## DNTTIP2 – Deoxynucleotidyltransferase terminal-interacting protein 2 in Homo sapiens (entries 1 to 259 of 777)

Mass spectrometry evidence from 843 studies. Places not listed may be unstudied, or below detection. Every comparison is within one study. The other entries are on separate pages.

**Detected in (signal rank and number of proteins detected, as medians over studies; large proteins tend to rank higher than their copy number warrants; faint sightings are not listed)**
  EBC-1 cells | no. 79 of 7100 (1 study)
  KYSE-270 cells | no. 400 of 8300 (1 study)
  giant cell tumor of bone cells | no. 490 of 7000 (1 study)
  K029A cells | no. 550 of 6600 (1 study)
  osteosarcoma cells | no. 570 of 7100 (1 study)
  SU.86.86 cells | no. 630 of 7900 (1 study)
  Flp-In T-REx 293 cells | no. 660 of 8300 (1 study)
  embryoid bodies | no. 620 of 7200 (1 study)
  OV231 cells | no. 670 of 7200 (1 study)
  Merkel cell carcinoma xenograft tumor (Homo sapiens with Mus musculus) | no. 890 of 11000 (1 study)
  naive pluripotent stem cells | no. 580 of 4300 (1 study)
  LNCaP AI cells | no. 730 of 6700 (1 study)
  bone marrow mesenchymal stem cells | no. 780 of 7100 (1 study)
  LM2 cells | no. 850 of 7400 (1 study)
  BeWo b30 cells | no. 660 of 4000 (1 study)
  prostate cancer cells | no. 890 of 7100 (3 studies, 640 to 2200)
  HaCaT cells (Homo sapiens with Human alphaherpesvirus 1) | no. 810 of 5800 (1 study)
  PEO1 cells | no. 860 of 6300 (1 study)
  urothelial cells | no. 970 of 7500 (1 study)
  SNU-C5 cells (Homo sapiens with Escherichia coli) | no. 1100 of 9100 (1 study)
  293T cells (Homo sapiens with Severe acute respiratory syndrome coronavirus 2) | no. 980 of 7600 (1 study)
  urothelial cells (Homo sapiens with BK polyomavirus) | no. 980 of 7500 (1 study)
  fibroblasts (Homo sapiens with Human betaherpesvirus 5) | no. 950 of 6900 (1 study)
  imBMEP-A cells | no. 700 of 3500 (1 study)
  RKO cells | no. 880 of 5600 (8 studies, middle half 730 to 1200)
  SNU-C5 cells | no. 1100 of 8000 (1 study)
  KBM-7 cells | no. 1100 of 7500 (1 study)
  GP2d cells | no. 990 of 6200 (1 study)
  pancreatic cancer cells | no. 1000 of 6300 (3 studies, 630 to 2400)
  embryonic stem cells | no. 1100 of 7100 (6 studies, 740 to 2500)
  tumor | no. 1000 of 6200 (1 study)
  T-ALL cells | no. 910 of 4800 (2 studies, 480 to 1300)
  hematopoietic stem cells | no. 800 of 3500 (1 study)
  RCC4 cells | no. 1100 of 6300 (1 study)
  NALM-6 cells | no. 1300 of 8100 (1 study)
  1321N1 cells | no. 1500 of 11000 (1 study)
  NCI-H1568 cells | no. 1200 of 7200 (1 study)
  MD55A3 cells | no. 1300 of 7700 (1 study)
  ovarian clear cell carcinoma cells | no. 1100 of 6100 (1 study)
  1BR3-hTERT cells | no. 1200 of 7400 (1 study)
  LS180 cells | no. 1500 of 11000 (1 study)
  renal proximal tubular epithelial cells | no. 1300 of 7500 (1 study)
  JJN-3 cells | no. 1400 of 8400 (1 study)
  Huh7 cells (Homo sapiens with MERS coronavirus) | no. 1200 of 6900 (1 study)
  T24 cells | no. 1100 of 5700 (3 studies, 320 to 3000)
  renal proximal tubular epithelial cells (Homo sapiens with BK polyomavirus) | no. 1300 of 7500 (1 study)
  THP-1 macrophages (Homo sapiens with Vaccinia virus) | no. 1300 of 7200 (1 study)
  acute myeloid leukemia cells | no. 1000 of 4300 (1 study)
  NBL-S cells | no. 1000 of 3900 (1 study)
  OVCAR-3 cells | no. 1400 of 7300 (3 studies, 1100 to 2700)
  OCI-Ly1 cells | no. 1400 of 7900 (1 study)
  OMM2.3 cells | no. 930 of 3300 (1 study)
  PSN1 cells | no. 1500 of 8900 (1 study)
  MEL202 R625G-DEG cells | no. 1500 of 7900 (1 study)
  KMS-34 cells | no. 1100 of 4700 (1 study)
  TIG-3 cells | no. 1400 of 6700 (1 study)
  SCaBER cells | no. 1200 of 5400 (1 study)
  HEL92.1.7 cells | no. 1300 of 5800 (1 study)
  NCI-H929 cells | no. 1600 of 8500 (1 study)
  AsPC-1 cells | no. 1400 of 6700 (1 study)
  stem cell-derived cerebral organoids | no. 1300 of 5600 (1 study)
  NLF cells | no. 1000 of 3600 (1 study)
  osteoblasts | no. 1500 of 7100 (1 study)
  293T cells | no. 1300 of 5400 (2 studies, 970 to 1600)
  luminal progenitor cells | no. 1300 of 5800 (1 study)
  SNU-423 cells | no. 1400 of 6600 (1 study)
  COR-L24 cells | no. 1600 of 8500 (1 study)
  prostate tumor orthograft (Homo sapiens with Mus musculus) | no. 970 of 3000 (1 study)
  HCT116 cells | no. 1300 of 5600 (30 studies, middle half 1100 to 1600)
  cervical squamous cell carcinoma cells | no. 1400 of 6300 (1 study)
  N/TERT-1 keratinocytes | no. 1500 of 6900 (1 study)
  OV81.2 cells | no. 1500 of 7200 (1 study)
  Calu-3 cells (Homo sapiens with Severe acute respiratory syndrome coronavirus 2) | no. 1600 of 7400 (3 studies, 1600 to 2700)
  Huh7 cells (Homo sapiens with Severe acute respiratory syndrome coronavirus 2) | no. 1400 of 5900 (2 studies, 1000 to 1800)
  SIG-M5 cells | no. 1400 of 5800 (1 study)
  A431 cells | no. 1600 of 8000 (2 studies, 1000 to 2300)
  fibroblasts (Homo sapiens with Murine respirovirus) | no. 1600 of 7300 (1 study)
  SK-N-BE(2) cells | no. 1400 of 5600 (1 study)
  fibroblasts | no. 1600 of 7300 (3 studies, 1500 to 1700)
  MIA PaCa-2 cells | no. 1300 of 5200 (11 studies, middle half 870 to 1600)
  foreskin fibroblasts | no. 1600 of 7200 (1 study)
  CD4+ T cells | no. 1600 of 7700 (3 studies, 510 to 3200)
  PLB-985 cells | no. 1500 of 5900 (1 study)
  induced pluripotent stem cells | no. 1600 of 7200 (19 studies, middle half 1100 to 2100)
  T-REx-293 cells | no. 1600 of 7100 (2 studies, 1400 to 1800)
  A549-hACE2 cells (Homo sapiens with Severe acute respiratory syndrome coronavirus 2) | no. 1600 of 6700 (1 study)
  cancer cell lines | no. 1600 of 6900 (2 studies, 1400 to 1700)
  A549-hACE2 cells | no. 1600 of 6700 (1 study)
  CD34+ hematopoietic stem/progenitor cells | no. 1600 of 7000 (1 study)
  SK-BR-3 cells | no. 1500 of 5700 (2 studies, 1300 to 1600)
  MDA-MB-231-LM2 cells | no. 1500 of 5600 (1 study)
  RC-K8 cells | no. 1700 of 7800 (1 study)
  gastric cancer cell lines | no. 1700 of 7500 (1 study)
  QBI-293 cells | no. 1600 of 7000 (1 study)
  SW480 and SW620 cells | no. 1200 of 3700 (1 study)
  Hep3B2.1-7 cells | no. 1600 of 6600 (1 study)
  Huh7 cells (Homo sapiens with SARS coronavirus) | no. 1600 of 6500 (1 study)
  451Lu cells | no. 1300 of 4000 (1 study)
  ACH-3P cells | no. 1000 of 2600 (1 study)
  OCI-AML2 cells | no. 1400 of 5200 (2 studies, 1300 to 1600)
  urothelial tumoroids | no. 1200 of 3800 (1 study)
  OCI-AML5 cells | no. 1500 of 5900 (1 study)
  Burkitt lymphoma tumor | no. 1400 of 4900 (1 study)
  A549 cells (Homo sapiens with Simian adenovirus Y25 with Severe acute respiratory syndrome coronavirus 2) | no. 1600 of 6400 (1 study)
  SCC13 cells | no. 1300 of 4400 (1 study)
  RD cells (Homo sapiens with Enterovirus A71) | no. 1000 of 2600 (1 study)
  HAP1 cells | no. 1700 of 7100 (11 studies, middle half 1400 to 2100)
  Flp-In 293 cells | no. 1800 of 7700 (1 study)
  HT-29 cells | no. 1800 of 7100 (6 studies, 500 to 3000)
  pluripotent stem cells | no. 1600 of 5600 (1 study)
  KM12 cells | no. 1700 of 6700 (1 study)
  HEK293 cells | no. 1700 of 6400 (37 studies, middle half 1300 to 2200)
  HL-60 cells | no. 1600 of 5700 (3 studies, 800 to 2300)
  D283 Med cells | no. 2100 of 9600 (1 study)
  A375 cells | no. 1600 of 6000 (12 studies, middle half 1400 to 1900)
  MDA-MB-435 cells | no. 950 of 2000 (1 study)
  mesenchymal stem cells | no. 1800 of 6900 (2 studies, 1400 to 2100)
  HUVEC-CS cells | no. 1600 of 5900 (1 study)
  SUM159PT cells | no. 1600 of 5600 (6 studies, 730 to 2200)
  SUIT-2.028 cells | no. 890 of 1700 (1 study)
  trophectoderm-like cells | no. 2000 of 8600 (1 study)
  MOLM-13 cells | no. 1600 of 5800 (3 studies, 1300 to 2200)
  A549 cells (Homo sapiens with Human adenovirus C serotype 5) | no. 1600 of 5600 (1 study)
  U2OS cells | no. 1600 of 5200 (14 studies, middle half 1200 to 2100)
  LS1034 cells | no. 1900 of 7900 (1 study)
  T2 cells | no. 1500 of 4700 (1 study)
  ERα-CALUX cells | no. 1500 of 4700 (1 study)
  Caco-2 cells | no. 1800 of 6800 (3 studies, 1000 to 2000)
  HPAC cells | no. 1700 of 6100 (1 study)
  SW480 cells | no. 1800 of 6700 (8 studies, middle half 1600 to 2500)
  U937 cells | no. 1600 of 5400 (6 studies, 1200 to 2300)
  UM-UC-3 cells | no. 1600 of 5200 (1 study)
  AC16 cells (Homo sapiens with Severe acute respiratory syndrome coronavirus 2) | no. 1500 of 4400 (1 study)
  SK-MEL-28 cells | no. 1800 of 7000 (2 studies, 1500 to 2100)
  EOL-1 cells | no. 1700 of 5900 (1 study)
  HMy2.C1R cells | no. 1900 of 7700 (1 study)
  VL-17A cells | no. 1700 of 6100 (1 study)
  Panc 10.05 cells | no. 1600 of 5500 (1 study)
  T cells | no. 1400 of 4000 (3 studies, 1300 to 2400)
  RMG-1 cells | no. 1100 of 2500 (1 study)
  SK-N-BE(2) cells (Homo sapiens with Human alphaherpesvirus 3) | no. 1700 of 5600 (1 study)
  SCC-25 cells | no. 1300 of 3300 (1 study)
  Huh7 cells | no. 1900 of 7500 (8 studies, middle half 1600 to 2600)
  CHME3 cells | no. 1400 of 3800 (1 study)
  Ramos cells | no. 1400 of 4200 (3 studies, 1300 to 1900)
  SD-1 cells | no. 1700 of 5700 (1 study)
  MO3.13 cells | no. 930 of 1700 (1 study)
  HSC-6 cells | no. 1300 of 3200 (1 study)
  THP-1 cells | no. 1600 of 4800 (17 studies, middle half 1200 to 2300)
  iPS cells | no. 1300 of 3400 (5 studies, 800 to 2500)
  PL-21 cells | no. 1700 of 5700 (1 study)
  H9 embryonic stem cells | no. 1500 of 4600 (1 study)
  A375R cells | no. 1700 of 5600 (1 study)
  OVCAR-8 cells | no. 1800 of 6300 (2 studies, 940 to 2700)
  proximal tubular epithelial cells | no. 1800 of 6400 (1 study)
  NB4 cells | no. 1800 of 6000 (1 study)
  Calu-3 cells | no. 2000 of 7400 (2 studies, 1300 to 2600)
  THP-1 cells (Homo sapiens with Semliki Forest virus) | no. 1600 of 4900 (1 study)
  ML-2 cells | no. 1800 of 5800 (1 study)
  A549-ACE2 cells (Homo sapiens with Severe acute respiratory syndrome coronavirus 2) | no. 1700 of 5700 (3 studies, 1300 to 2900)
  MOLT-4 cells | no. 1700 of 5600 (2 studies, 1500 to 1900)
  HFFF2 cells (Homo sapiens with Human betaherpesvirus 5) | no. 1900 of 6800 (1 study)
  head and neck squamous cell carcinoma tumor | no. 2200 of 9200 (1 study)
  tumor pericytes | no. 1700 of 5600 (1 study)
  KG-1a cells | no. 1800 of 6000 (1 study)
  HEK293T cells | no. 1700 of 5600 (36 studies, middle half 1200 to 2000)
  RH36 cells | no. 1500 of 4300 (1 study)
  BT-20 cells | no. 2100 of 8100 (1 study)
  TT cells | no. 2100 of 8100 (1 study)
  RERF-LC-KJ cells | no. 1300 of 3300 (1 study)
  MCF7 and T47D cells | no. 2000 of 7400 (1 study)
  UT-7 cells | no. 1800 of 5900 (1 study)
  Expi293F cells | no. 1400 of 3400 (1 study)
  EA.hy926 cells | no. 2100 of 7900 (2 studies, 1600 to 2700)
  A-498 cells | no. 2000 of 7400 (1 study)
  LP-1 cells | no. 2200 of 8100 (1 study)
  KG-1 cells | no. 1900 of 6000 (1 study)
  A549 cells | no. 1900 of 6400 (23 studies, middle half 1500 to 2600)
  SKM-1 cells | no. 1900 of 6000 (1 study)
  hTERT RPE-1 cells | no. 2000 of 7100 (3 studies, 1800 to 2800)
  NB1 cells | no. 2200 of 8300 (2 studies, 1700 to 2700)
  MDA-MB-231 cells | no. 1700 of 4900 (29 studies, middle half 1200 to 2200)
  LS174T cells | no. 1700 of 4700 (2 studies)
  CHLA-266 cells | no. 1300 of 2700 (1 study)
  glioblastoma cells | no. 1800 of 5400 (2 studies, 1700 to 1900)
  cultured cancer cells | no. 2200 of 8300 (1 study)
  HMC3 cells | no. 2200 of 8100 (2 studies, 1400 to 2900)
  Ishikawa cells | no. 2000 of 6800 (1 study)
  A2780 cells | no. 2100 of 7300 (3 studies, 2000 to 2200)
  A431/CCKBR cells | no. 1500 of 3500 (1 study)
  KCNR cells | no. 2300 of 8700 (1 study)
  colon cancer cells | no. 1900 of 6100 (1 study)
  A549-ACE2 cells | no. 1900 of 5700 (3 studies, 1200 to 2800)
  seminal vesicle | no. 1100 of 1800 (1 study)
  LUHMES cells | no. 1700 of 4700 (2 studies, 1600 to 1800)
  iPSC-derived cardiac cells | no. 2000 of 6800 (1 study)
  RS4;11 cells | no. 1900 of 5800 (1 study)
  1411H cells | no. 1100 of 2100 (1 study)
  SEM cells | no. 2200 of 8100 (1 study)
  SH-SY5Y cells | no. 2200 of 7500 (12 studies, middle half 1400 to 2500)
  DAOY cells | no. 2100 of 7000 (1 study)
  HFFF-TERT fibroblasts (Homo sapiens with Human betaherpesvirus 5) | no. 2100 of 7000 (2 studies, 2000 to 2200)
  A549 cells (Homo sapiens with Influenza A virus) | no. 2100 of 7100 (4 studies, 600 to 2800)
  pericytes (Homo sapiens with Severe acute respiratory syndrome coronavirus 2) | no. 2000 of 6500 (1 study)
  diffuse intrinsic pontine glioma cells | no. 1300 of 2600 (1 study)
  HEK293T cells (Homo sapiens with Severe acute respiratory syndrome coronavirus 2) | no. 1800 of 5200 (1 study)
  K562 cells | no. 2000 of 6200 (20 studies, middle half 1400 to 2300)
  SW1463 cells | no. 2300 of 8600 (1 study)
  HaCaT cells | no. 2100 of 7100 (4 studies, 770 to 2600)
  SeAx cells | no. 1500 of 3500 (1 study)
  Caco-2 cells (Homo sapiens with Severe acute respiratory syndrome coronavirus 2) | no. 1800 of 5100 (4 studies, 1500 to 2200)
  SET-2 cells | no. 2000 of 5900 (1 study)
  U-87 MG cells | no. 2300 of 7900 (2 studies, 2200 to 2400)
  SKOV3-IP1 cells | no. 2100 of 6300 (1 study)
  memory T cells | no. 1900 of 5500 (1 study)
  Kasumi-1 cells | no. 1700 of 4500 (3 studies, 1700 to 2100)
  OCI-AML3 cells | no. 1700 of 4300 (3 studies, 1200 to 2500)
  RD cells | no. 2300 of 7700 (2 studies, 1800 to 2700)
  MEG-01 cells | no. 2200 of 7300 (2 studies, 2100 to 2400)
  22Rv1 cells | no. 1900 of 5200 (7 studies, 1200 to 4300)
  TEX cells | no. 2200 of 6800 (1 study)
  iPSC-derived neuronal cells | no. 2300 of 7600 (1 study)
  RPMI-8226 cells | no. 2100 of 6200 (2 studies, 1600 to 2600)
  naive T cells | no. 1900 of 5400 (1 study)
  MCF10A cells | no. 2000 of 5600 (9 studies, middle half 1500 to 2200)
  LM3 cells | no. 1900 of 5300 (1 study)
  EGI-1 cells | no. 2000 of 5800 (1 study)
  ME-1 cells | no. 2000 of 5800 (1 study)
  SK-N-SH cells (Homo sapiens with Severe acute respiratory syndrome coronavirus 2) | no. 1800 of 4600 (1 study)
  SK-MEL-239 cells | no. 1800 of 4700 (1 study)
  Patu-T cells | no. 1400 of 2800 (1 study)
  MDA-MB-468 cells | no. 2100 of 6200 (4 studies, 1600 to 2600)
  blastocyst | no. 2000 of 5800 (1 study)
  SW48 cells | no. 1600 of 3400 (1 study)
  DLD-1 cells | no. 1700 of 3800 (9 studies, middle half 1400 to 1900)
  SW1990 cells | no. 2200 of 7000 (1 study)
  ES-2 cells | no. 1900 of 4800 (1 study)
  HT-1080 cells | no. 1900 of 5000 (5 studies, 1100 to 2800)
  NCI-H23 cells | no. 2000 of 5400 (2 studies, 1400 to 2700)
  pericytes (Homo sapiens with Human immunodeficiency virus 1 with Severe acute respiratory syndrome coronavirus 2) | no. 2200 of 6500 (1 study)
  HCCLM3 cells | no. 2100 of 5800 (1 study)
  HBEC3-KT cells | no. 1900 of 4600 (1 study)
  H460 cells | no. 1900 of 4800 (2 studies, 1300 to 2500)
  U1 cells (Homo sapiens with Human immunodeficiency virus 1) | no. 2200 of 6400 (1 study)
  SK-MEL-147 cells | no. 2500 of 8000 (1 study)
  SK-MEL-2 cells | no. 2300 of 6600 (1 study)
  OPM-2 cells | no. 2500 of 8100 (1 study)
  iPSC-derived neural cells | no. 2600 of 8300 (1 study)
  urothelial tumor cells | no. 1700 of 3700 (1 study)
  A549 cells (Homo sapiens with Severe acute respiratory syndrome coronavirus 2) | no. 1900 of 4500 (3 studies, 1600 to 2200)
  CuFi-5 cells | no. 1700 of 3700 (1 study)
  SK-N-BE(2)-C cells | no. 2000 of 4700 (1 study)
  peripheral blood leukemia cells | no. 2200 of 5600 (3 studies, 2100 to 2300)
  RPTEC/TERT1 cells | no. 1800 of 4000 (1 study)
  SW620 cells | no. 2300 of 6500 (5 studies, 1700 to 3800)
  MAST109 cells | no. 2700 of 8700 (1 study)
  dermal microvascular endothelial cells | no. 2400 of 6700 (2 studies, 2300 to 2400)
  Mono-Mac-6 cells | no. 2200 of 6000 (1 study)
  OKF6/TERT1 cells | no. 1900 of 4100 (1 study)